Title: TG O-16:0_16:0_16:0

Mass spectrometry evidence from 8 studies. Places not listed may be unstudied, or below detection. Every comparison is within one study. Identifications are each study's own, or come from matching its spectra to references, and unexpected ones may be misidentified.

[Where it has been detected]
  liver (Mus musculus)	2 studies
  right ventricle (Ovis aries)	2 studies
  HEK293 cells (Homo sapiens)	1 study
  22Rv1 cells (Homo sapiens)	1 study
  MIA PaCa-2 cells (Homo sapiens)	1 study
  adrenal gland (Mus musculus)	1 study
  brown adipose tissue (Mus musculus)	1 study
  kidney (Mus musculus)	1 study
  skeletal muscle (Mus musculus)	1 study
  small intestine (Mus musculus)	1 study
  testis (Mus musculus)	1 study
  blood plasma (Mus musculus)	1 study

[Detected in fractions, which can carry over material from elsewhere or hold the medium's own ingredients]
  skeletal muscle, mitochondria (Mus musculus)	1 study